Arabidopsis thaliana CKS2 (Cyclin-dependent kinases regulatory subunit 2) [Q9SJJ5]

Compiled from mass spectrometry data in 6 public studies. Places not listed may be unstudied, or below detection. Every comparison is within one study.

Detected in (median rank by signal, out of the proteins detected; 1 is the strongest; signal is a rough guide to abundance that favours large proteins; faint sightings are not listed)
• cell suspension culture — no. 1200 of 4800 (1 study)
• cultured cells — no. 2000 of 5100 (2 studies, 1100 to 2800)
• whole plant — no. 3500 of 7700 (2 studies, 3000 to 3900)

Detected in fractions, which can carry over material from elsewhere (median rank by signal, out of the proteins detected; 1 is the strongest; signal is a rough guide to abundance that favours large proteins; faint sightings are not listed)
• cell suspension culture, soluble fraction — no. 1100 of 6000 (1 study)

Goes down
• Arabidopsis thaliana plants; carbon starvation vs control with carbon, in atg5 knockout: 1.5x (n=4)
• Arabidopsis thaliana plants; carbon starvation vs control with carbon, in atg8 nine-gene mutant: 1.5x (n=4)
• Arabidopsis thaliana plants; nitrogen starvation vs control with nitrogen, in atg8 nine-gene mutant: 2.8x (n=4)